== Bos taurus ROCK1 – Rho-associated protein kinase [F1MF50] ==

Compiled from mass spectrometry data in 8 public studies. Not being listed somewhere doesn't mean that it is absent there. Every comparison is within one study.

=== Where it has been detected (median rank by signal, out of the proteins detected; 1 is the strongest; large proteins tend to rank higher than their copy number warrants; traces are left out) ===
  milk somatic cells  rank 420 of 1500 (1 study)
  testis  rank 1700 of 4400 (1 study)
  kidney  rank 2100 of 5200 (1 study)
  blastocyst  rank 1400 of 2000 (1 study)
  MDBK cells (Bos taurus with Caprine alphaherpesvirus 1)  rank 1800 of 3100 (1 study)
  MDBK cells  rank 1800 of 3100 (1 study)
  granulosa cells  rank 2200 of 4100 (1 study)
  submandibular gland  rank 2000 of 3100 (1 study)
  myoblasts  rank 3300 of 4800 (1 study)